# Mus musculus Clavesin-1 (Clvs1) [Q9D4C9]

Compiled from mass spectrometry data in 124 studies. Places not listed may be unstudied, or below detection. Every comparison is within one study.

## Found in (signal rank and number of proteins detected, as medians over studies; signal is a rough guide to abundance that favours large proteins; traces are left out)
* cortex | rank 860 of 4200 (3 studies, 820 to 1800)
* nucleus accumbens | rank 1000 of 5400 (1 study)
* midbrain | rank 1000 of 5100 (1 study)
* Purkinje cells | rank 1100 of 2600 (1 study)
* hypothalamus | rank 1800 of 6300 (5 studies, 1700 to 2500)
* striatum | rank 1800 of 5700 (7 studies, 1000 to 2700)
* cerebellum | rank 1800 of 5700 (8 studies, middle half 1600 to 2200)
* brainstem | rank 1800 of 5000 (2 studies, 1600 to 1900)
* cerebral cortex | rank 1900 of 5600 (12 studies, middle half 1700 to 2500)
* olfactory bulb | rank 1500 of 3600 (3 studies, 1400 to 2200)
* thalamus | rank 2500 of 8800 (1 study)
* brain | rank 2000 of 5700 (34 studies, middle half 1800 to 2200)
* hippocampal CA pyramidal cell layer | rank 1700 of 3800 (1 study)
* hippocampus | rank 1900 of 4300 (34 studies, middle half 1600 to 2000)
* dentate gyrus | rank 2000 of 4700 (1 study)
* frontal cortex | rank 2200 of 5400 (2 studies, 2100 to 2300)
* cultured hippocampal neurons | rank 2000 of 4400 (1 study)
* corpus callosum | rank 2300 of 5100 (2 studies, 1700 to 2900)
* spinal cord | rank 1900 of 3500 (3 studies, 1600 to 2400)
* prefrontal cortex | rank 2600 of 6200 (3 studies, 2600 to 3000)
* hippocampal neurons | rank 3000 of 7300 (2 studies, 2700 to 3200)
* dentate gyrus granule cell layer | rank 2200 of 3700 (1 study)
* cortico-hippocampal neurons | rank 2300 of 3800 (1 study)
* cortical neurons | rank 3000 of 6000 (5 studies, 1900 to 4500)
* primary neurons | rank 3900 of 9200 (1 study)
* neocortex | rank 3000 of 5100 (1 study)
* cortical cultures (Mus musculus with Human alphaherpesvirus 1) | rank 2700 of 4100 (1 study)
* cortical cultures | rank 2700 of 4200 (1 study)
* embryonic cerebral cortex | rank 3400 of 6200 (2 studies, 3000 to 3800)
* retina | rank 4100 of 7300 (1 study)
* NSC-34 cells | rank 3900 of 6300 (1 study)
* liver | rank 5100 of 11000 (1 study)
* kidney | rank 5300 of 11000 (1 study)
* forebrain | rank 4900 of 7600 (1 study)

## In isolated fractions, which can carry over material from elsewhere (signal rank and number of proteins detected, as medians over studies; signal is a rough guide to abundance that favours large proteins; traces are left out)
* striatum, synaptosomes | rank 1300 of 7800 (1 study)
* hippocampus, cytosol | rank 1500 of 7800 (1 study)
* brain, extracellular vesicles | rank 1100 of 3700 (1 study)
* cerebral cortex, cytosol | rank 1600 of 8200 (1 study)
* cerebral cortex, synaptoneurosomes | rank 1900 of 8600 (1 study)
* cerebral cortex, synaptosomes | rank 2300 of 8100 (1 study)
* hippocampus, synaptosomes | rank 2400 of 8100 (1 study)

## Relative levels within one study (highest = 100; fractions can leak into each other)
* brain 100, liver 24, kidney 22
* brain 100

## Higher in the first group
* E15.5 vs E14 — neocortex lysate of CD-1 mice — 1.6× (n=3)

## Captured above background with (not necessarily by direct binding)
* APEX2 labeling vs APEX2-negative control — streptavidin pull-downs from ventral midbrain of adult mice with APEX2 expressed in dopaminergic neurons — quantified only in VM APEX2 (n=4)

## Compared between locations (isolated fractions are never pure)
* isolated brain endothelial cells vs full brain tissue — Mus musculus — quantified only in Full brain (n=4)
* cerebellum vs frontal cortex — Mus musculus — 1.5× higher (n=8)
* kidney vs brain — Mus musculus — 4.6× lower (n=2)
* liver vs brain — Mus musculus — 4.1× lower (n=2)